## Protein content of quadriceps muscle biopsies from children without PURA syndrome (Homo sapiens) (rows 1–228 of 2971)

Quadriceps skeletal muscle biopsies from children served as controls in a study of PURA syndrome, a neurodevelopmental disorder caused by dominant variants in the transcriptional regulator PURA. The syndrome shares features with congenital myasthenic syndromes. Whole-tissue lysates were measured by label-free data-independent mass spectrometry.

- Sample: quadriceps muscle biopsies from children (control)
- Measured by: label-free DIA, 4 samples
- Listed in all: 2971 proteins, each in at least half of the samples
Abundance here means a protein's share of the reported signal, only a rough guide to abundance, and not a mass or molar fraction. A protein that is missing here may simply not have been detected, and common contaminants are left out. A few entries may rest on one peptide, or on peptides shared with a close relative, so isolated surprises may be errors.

ACTA1 (Actin, alpha skeletal muscle) [P68133]: 16%; ACTB/ACTG1 (Actin, cytoplasmic 1) [P60709]: 16%; MYH1 (Myosin-1) [P12882]: 4.6%; MYH7 (Myosin-7) [P12883]: 2.6%; CKM (Creatine kinase M-type) [P06732]: 2.5%; HBB (Hemoglobin subunit beta) [P68871]: 1.8%; CA3 (Carbonic anhydrase 3) [P07451]: 1.7%; ALB (Albumin) [P02768]: 1.7%; COL1A2 (Collagen alpha-2(I) chain) [P08123]: 1.4%; HBA1 (Hemoglobin subunit alpha) [P69905]: 1.4%; ALDOA (Fructose-bisphosphate aldolase A) [P04075]: 1.3%; GAPDH (Glyceraldehyde-3-phosphate dehydrogenase) [P04406]: 1.2%; TPM2 (Tropomyosin beta chain) [P07951]: 1.2%; PYGM (Glycogen phosphorylase, muscle form) [P11217]: 1.1%.
MYL2 (Myosin regulatory light chain 2, ventricular/cardiac muscle isoform) [P10916]: 1.1%; MYH2 (Myosin-2) [Q9UKX2]: 1.1%; MYL1 (Myosin light chain 1/3, skeletal muscle isoform) [P05976]: 1%; MYL3 (Myosin light chain 3) [P08590]: 1%; COL1A1 (Collagen alpha-1(I) chain) [P02452]: 0.92%; TNNI1 (Troponin I, slow skeletal muscle) [P19237]: 0.77%; ACTN2 (Alpha-actinin-2) [P35609]: 0.69%; MYBPC1 (Myosin-binding protein C, slow-type) [Q00872]: 0.69%; MYH4 (Myosin-4) [Q9Y623]: 0.67%; TPM3 (Tropomyosin alpha-3 chain) [P06753]: 0.67%; MB (Myoglobin) [P02144]: 0.66%; TNNT1 (Troponin T, slow skeletal muscle) [P13805]: 0.65%; PKM (Pyruvate kinase PKM) [P14618]: 0.62%; COL3A1 (Collagen alpha-1(III) chain) [P02461]: 0.6%.
ATP2A1 (Sarcoplasmic/endoplasmic reticulum calcium ATPase 1) [O14983]: 0.56%; MYH8 (Myosin-8) [P13535]: 0.56%; MYH6 (Myosin-6) [P13533]: 0.55%; FHL1 (Four and a half LIM domains protein 1) [Q13642]: 0.55%; H4C1 (Histone H4) [P62805]: 0.52%; LDHA (L-lactate dehydrogenase A chain) [P00338]: 0.51%; TPM1 (Tropomyosin alpha-1 chain) [P09493]: 0.49%; ACTC1 (Actin, alpha cardiac muscle 1) [P68032]: 0.43%; SLC25A4 (ADP/ATP translocase 1) [P12235]: 0.38%; H2AC4/H2AC25/H2AC6 (Histone H2A type 1-B/E) [P04908]: 0.37%; TNNT3 (Troponin T, fast skeletal muscle) [P45378]: 0.37%; ATP5F1A (ATP synthase F(1) complex subunit alpha, mitochondrial) [P25705]: 0.36%; AK1 (Adenylate kinase isoenzyme 1) [P00568]: 0.35%; NEB (Nebulin) [P20929]: 0.35%.
DES (Desmin) [P17661]: 0.35%; H2BC12/H2BC12L/H2BC5/… (Histone H2B type 1-K) [O60814]: 0.34%; TTN (Titin) [Q8WZ42]: 0.34%; FABP3 (Fatty acid-binding protein, heart) [P05413]: 0.34%; MDH1 (Malate dehydrogenase, cytoplasmic) [P40925]: 0.3%; FBN1 (Fibrillin-1) [P35555]: 0.3%; HSPB1 (Heat shock protein beta-1) [P04792]: 0.3%; SLC25A5 (ADP/ATP translocase 2) [P05141]: 0.28%; ZFYVE19 (Abscission/NoCut checkpoint regulator) [Q96K21]: 0.27%; CASQ1 (Calsequestrin-1) [P31415]: 0.27%; ENO3 (Beta-enolase) [P13929]: 0.27%; HBG1 (Hemoglobin subunit gamma-1) [P69891]: 0.26%; TPI1 (Triosephosphate isomerase) [P60174]: 0.26%; H3C15 (Histone H3.2) [Q71DI3]: 0.25%.
FLNC (Filamin-C) [Q14315]: 0.25%; ENO2 (Gamma-enolase) [P09104]: 0.24%; HBE1 (Hemoglobin subunit epsilon) [P02100]: 0.23%; MYOM2 (Myomesin-2) [P54296]: 0.23%; EEF1A1 (Elongation factor 1-alpha 1) [P68104]: 0.22%; MYOZ1 (Myozenin-1) [Q9NP98]: 0.22%; LDB3 (LIM domain-binding protein 3) [O75112]: 0.21%; CRYAB (Alpha-crystallin B chain) [P02511]: 0.2%; PGM1 (Phosphoglucomutase-1) [P36871]: 0.2%; LGALS1 (Galectin-1) [P09382]: 0.18%; ATP5F1B (ATP synthase F(1) complex subunit beta, mitochondrial) [P06576]: 0.18%; ATP2A2 (Sarcoplasmic/endoplasmic reticulum calcium ATPase 2) [P16615]: 0.18%; PDLIM5 (PDZ and LIM domain protein 5) [Q96HC4]: 0.18%; TNNT2 (Troponin T, cardiac muscle) [P45379]: 0.17%.
TNNI2 (Troponin I, fast skeletal muscle) [P48788]: 0.16%; VIM (Vimentin) [P08670]: 0.16%; MYOT (Myotilin) [Q9UBF9]: 0.15%; PGAM1 (Phosphoglycerate mutase 1) [P18669]: 0.15%; MYL4 (Myosin light chain 4) [P12829]: 0.15%; OGN (Mimecan) [P20774]: 0.15%; PGK1 (Phosphoglycerate kinase 1) [P00558]: 0.14%; PRDX6 (Peroxiredoxin-6) [P30041]: 0.14%; IDH2 (Isocitrate dehydrogenase [NADP], mitochondrial) [P48735]: 0.14%; CKMT2 (Creatine kinase S-type, mitochondrial) [P17540]: 0.14%; GOT1 (Aspartate aminotransferase, cytoplasmic) [P17174]: 0.13%; MYL6B (Myosin light chain 6B) [P14649]: 0.13%; MYOM1 (Myomesin-1) [P52179]: 0.13%; PFKM (ATP-dependent 6-phosphofructokinase, muscle type) [P08237]: 0.13%.
IGHG1 (Immunoglobulin heavy constant gamma 1) [P01857]: 0.12%; PARK7 (Parkinson disease protein 7) [Q99497]: 0.12%; COL6A1 (Collagen alpha-1(VI) chain) [P12109]: 0.12%; PRDX2 (Peroxiredoxin-2) [P32119]: 0.12%; KLHL41 (Kelch-like protein 41) [O60662]: 0.11%; MT-CO2 (Cytochrome c oxidase subunit 2) [P00403]: 0.11%; MDH2 (Malate dehydrogenase, mitochondrial) [P40926]: 0.11%; HBD (Hemoglobin subunit delta) [P02042]: 0.11%; MYBPC2 (Myosin-binding protein C, fast-type) [Q14324]: 0.1%; HADHB (Trifunctional enzyme subunit beta, mitochondrial) [P55084]: 0.1%; DCN (Decorin) [P07585]: 0.1%; LUM (Lumican) [P51884]: 0.099%; HADHA (Trifunctional enzyme subunit alpha, mitochondrial) [P40939]: 0.097%; H1-3 (Histone H1.3) [P16402]: 0.096%.
UQCRC1 (Cytochrome b-c1 complex subunit 1, mitochondrial) [P31930]: 0.095%; PRDX1 (Peroxiredoxin-1) [Q06830]: 0.094%; MYH3 (Myosin-3) [P11055]: 0.094%; ACAT1 (Acetyl-CoA acetyltransferase, mitochondrial) [P24752]: 0.093%; CASQ2 (Calsequestrin-2) [O14958]: 0.092%; CFL2 (Cofilin-2) [Q9Y281]: 0.089%; GOT2 (Aspartate aminotransferase, mitochondrial) [P00505]: 0.086%; COL6A2 (Collagen alpha-2(VI) chain) [P12110]: 0.086%; PDLIM3 (PDZ and LIM domain protein 3) [Q53GG5]: 0.082%; HSPA2 (Heat shock-related 70 kDa protein 2) [P54652]: 0.082%; H1-1 (Histone H1.1) [Q02539]: 0.082%; COX4I1 (Cytochrome c oxidase subunit 4 isoform 1, mitochondrial) [P13073]: 0.081%; PEBP1 (Phosphatidylethanolamine-binding protein 1) [P30086]: 0.08%; ACTN3 (Alpha-actinin-3) [Q08043]: 0.078%.
HSPA8 (Heat shock cognate 71 kDa protein) [P11142]: 0.078%; RPS27A (Ubiquitin-ribosomal protein eS31 fusion protein) [P62979]: 0.077%; CS (Citrate synthase, mitochondrial) [O75390]: 0.077%; PADI2 (Protein-arginine deiminase type-2) [Q9Y2J8]: 0.077%; PYGL (Glycogen phosphorylase, liver form) [P06737]: 0.076%; TUBB4B (Tubulin beta-4B chain) [P68371]: 0.076%; GPD1 (Glycerol-3-phosphate dehydrogenase [NAD(+)], cytoplasmic) [P21695]: 0.074%; HSPA1A/HSPA1B (Heat shock 70 kDa protein 1A) [P0DMV8]: 0.074%; ECH1 (Delta(3,5)-Delta(2,4)-dienoyl-CoA isomerase, mitochondrial) [Q13011]: 0.073%; LDHB (L-lactate dehydrogenase B chain) [P07195]: 0.073%; COL6A3 (Collagen alpha-3(VI) chain) [P12111]: 0.072%; GPI (Glucose-6-phosphate isomerase) [P06744]: 0.071%; VDAC1 (Non-selective voltage-gated ion channel VDAC1) [P21796]: 0.071%; TNNC1 (Troponin C, slow skeletal and cardiac muscles) [P63316]: 0.069%.
COX6C (Cytochrome c oxidase subunit 6C) [P09669]: 0.068%; UQCRFS1 (Cytochrome b-c1 complex subunit Rieske, mitochondrial) [P47985]: 0.068%; TF (Serotransferrin) [P02787]: 0.067%; ACO2 (Aconitate hydratase, mitochondrial) [Q99798]: 0.065%; EEF1A2 (Elongation factor 1-alpha 2) [Q05639]: 0.064%; IGHG3 (Immunoglobulin heavy constant gamma 3) [P01860]: 0.063%; RRP1 (Ribosomal RNA processing protein 1 homolog A) [P56182]: 0.063%; AKR1B1 (Aldo-keto reductase family 1 member B1) [P15121]: 0.062%; ENO1 (Alpha-enolase) [P06733]: 0.061%; SERPINA1 (Alpha-1-antitrypsin) [P01009]: 0.061%; NDUFA4 (Cytochrome c oxidase subunit NDUFA4) [O00483]: 0.058%; VDAC2 (Non-selective voltage-gated ion channel VDAC2) [P45880]: 0.057%; ANXA6 (Annexin A6) [P08133]: 0.056%; PDHA1 (Pyruvate dehydrogenase E1 component subunit alpha, somatic form, mitochondrial) [P08559]: 0.056%.
CKB (Creatine kinase B-type) [P12277]: 0.056%; POTEI (POTE ankyrin domain family member I) [P0CG38]: 0.056%; NNT (NAD(P) transhydrogenase, mitochondrial) [Q13423]: 0.055%; FLNB (Filamin-B) [O75369]: 0.055%; APOBEC2 (C->U-editing enzyme APOBEC-2) [Q9Y235]: 0.055%; PGAM2 (Phosphoglycerate mutase 2) [P15259]: 0.054%; H2BC26 (Histone H2B type 3-B) [Q8N257]: 0.053%; RTN2 (Reticulon-2) [O75298]: 0.053%; PDLIM7 (PDZ and LIM domain protein 7) [Q9NR12]: 0.053%; ATP5F1C (ATP synthase F(1) complex subunit gamma, mitochondrial) [P36542]: 0.053%; AGL (Glycogen debranching enzyme) [P35573]: 0.052%; ACADVL (Very long-chain specific acyl-CoA dehydrogenase, mitochondrial) [P49748]: 0.052%; ATP5PD (ATP synthase peripheral stalk subunit d, mitochondrial) [O75947]: 0.051%; SLC25A3 (Solute carrier family 25 member 3) [Q00325]: 0.051%.
LMNA (Prelamin-A/C) [P02545]: 0.049%; ATP5PO (ATP synthase peripheral stalk subunit OSCP, mitochondrial) [P48047]: 0.049%; CYC1 (Cytochrome c1, heme protein, mitochondrial) [P08574]: 0.049%; HADH (Hydroxyacyl-coenzyme A dehydrogenase, mitochondrial) [Q16836]: 0.048%; UGP2 (UTP--glucose-1-phosphate uridylyltransferase) [Q16851]: 0.048%; IGKC (Immunoglobulin kappa constant) [P01834]: 0.048%; DPT (Dermatopontin) [Q07507]: 0.047%; APOA1 (Apolipoprotein A-I) [P02647]: 0.047%; PRDX3 (Thioredoxin-dependent peroxide reductase, mitochondrial) [P30048]: 0.047%; GSTM2 (Glutathione S-transferase Mu 2) [P28161]: 0.047%; MYOM3 (Myomesin-3) [Q5VTT5]: 0.047%; TUBA4A (Tubulin alpha-4A chain) [P68366]: 0.046%; PMP2 (Myelin P2 protein) [P02689]: 0.046%; TUBA1A (Tubulin alpha-1A chain) [Q71U36]: 0.045%.
SRL (Sarcalumenin) [Q86TD4]: 0.045%; UQCR10 (Cytochrome b-c1 complex subunit 9) [Q9UDW1]: 0.045%; VDAC3 (Non-selective voltage-gated ion channel VDAC3) [Q9Y277]: 0.044%; CYB5R1 (NADH-cytochrome b5 reductase 1) [Q9UHQ9]: 0.044%; HSP90AB1 (Heat shock protein HSP 90-beta) [P08238]: 0.044%; ANXA2 (Annexin A2) [P07355]: 0.043%; AMPD1 (AMP deaminase 1) [P23109]: 0.041%; ATP5MF (ATP synthase F(0) complex subunit f, mitochondrial) [P56134]: 0.041%; MYOZ2 (Myozenin-2) [Q9NPC6]: 0.041%; KIAA0753 (Protein moonraker) [Q2KHM9]: 0.04%; AAMDC (Mth938 domain-containing protein) [Q9H7C9]: 0.04%; FHL3 (Four and a half LIM domains protein 3) [Q13643]: 0.039%; YWHAE (14-3-3 protein epsilon) [P62258]: 0.038%; HSPB6 (Heat shock protein beta-6) [O14558]: 0.037%.
ATP5MG (ATP synthase F(0) complex subunit g, mitochondrial) [O75964]: 0.037%; HSPH1 (Heat shock protein 105 kDa) [Q92598]: 0.037%; UQCRC2 (Cytochrome b-c1 complex subunit 2, mitochondrial) [P22695]: 0.037%; ATP5PB (ATP synthase peripheral stalk subunit b, mitochondrial) [P24539]: 0.035%; PDHB (Pyruvate dehydrogenase E1 component subunit beta, mitochondrial) [P11177]: 0.035%; MT-ATP6 (ATP synthase F(0) complex subunit a) [P00846]: 0.035%; CSRP3 (Cysteine and glycine-rich protein 3) [P50461]: 0.035%; CA1 (Carbonic anhydrase 1) [P00915]: 0.035%; SYPL2 (Synaptophysin-like protein 2) [Q5VXT5]: 0.034%; FGB (Fibrinogen beta chain) [P02675]: 0.034%; PPIA (Peptidyl-prolyl cis-trans isomerase A) [P62937]: 0.034%; ANXA5 (Annexin A5) [P08758]: 0.034%; UBE2V1 (Ubiquitin-conjugating enzyme E2 variant 1) [Q13404]: 0.034%; H1-0 (Histone H1.0) [P07305]: 0.034%.
ACADM (Medium-chain specific acyl-CoA dehydrogenase, mitochondrial) [P11310]: 0.033%; BIN1 (Myc box-dependent-interacting protein 1) [O00499]: 0.033%; TMOD4 (Tropomodulin-4) [Q9NZQ9]: 0.033%; ATP5F1D (ATP synthase F(1) complex subunit delta, mitochondrial) [P30049]: 0.033%; HSPB2 (Heat shock protein beta-2) [Q16082]: 0.033%; NIPSNAP2 (Protein NipSnap homolog 2) [O75323]: 0.033%; A2M (Alpha-2-macroglobulin) [P01023]: 0.032%; ACYP2 (Acylphosphatase-2) [P14621]: 0.031%; TRIM72 (Tripartite motif-containing protein 72) [Q6ZMU5]: 0.03%; TNNC2 (Troponin C, skeletal muscle) [P02585]: 0.03%; CYCS (Cytochrome c) [P99999]: 0.03%; DLAT (Dihydrolipoyllysine-residue acetyltransferase component of pyruvate dehydrogenase complex, mitochondrial) [P10515]: 0.029%; COX5B (Cytochrome c oxidase subunit 5B, mitochondrial) [P10606]: 0.029%; CAPZB (F-actin-capping protein subunit beta) [P47756]: 0.029%.
IGLC2/IGLC3 (Immunoglobulin lambda constant 2) [P0DOY2]: 0.029%; SUCLA2 (Succinate--CoA ligase [ADP-forming] subunit beta, mitochondrial) [Q9P2R7]: 0.029%; MT-CYB (Cytochrome b) [P00156]: 0.029%; GLO1 (Lactoylglutathione lyase) [Q04760]: 0.028%; DLD (Dihydrolipoyl dehydrogenase, mitochondrial) [P09622]: 0.028%; MPZ (Myelin protein P0) [P25189]: 0.028%; OBSCN (Obscurin) [Q5VST9]: 0.028%; FH (Fumarate hydratase, mitochondrial) [P07954]: 0.027%; HSPG2 (Basement membrane-specific heparan sulfate proteoglycan core protein) [P98160]: 0.027%; SYNPO2 (Synaptopodin-2) [Q9UMS6]: 0.027%; NDUFS1 (NADH-ubiquinone oxidoreductase 75 kDa subunit, mitochondrial) [P28331]: 0.027%; LAMC1 (Laminin subunit gamma-1) [P11047]: 0.027%; DLST (Dihydrolipoyllysine-residue succinyltransferase component of 2-oxoglutarate dehydrogenase complex, mitochondrial) [P36957]: 0.026%; SOD1 (Superoxide dismutase [Cu-Zn]) [P00441]: 0.026%.
MACROD1 (ADP-ribose glycohydrolase MACROD1) [Q9BQ69]: 0.026%; EEF2 (Elongation factor 2) [P13639]: 0.026%; CMBL (Carboxymethylenebutenolidase homolog) [Q96DG6]: 0.025%; GYG1 (Glycogenin-1) [P46976]: 0.025%.

Sarcomeric proteins dominate the top of the list: skeletal actin, fast and slow myosin heavy chains, light chains, tropomyosins and troponins, along with the energy-buffering enzyme creatine kinase M. Slow-fibre isoforms such as TNNI1, TNNT1 and MYBPC1 rank high, as expected for a mixed-fibre muscle. Haemoglobins, albumin and type I and III collagens reflect the blood and connective tissue held in any biopsy.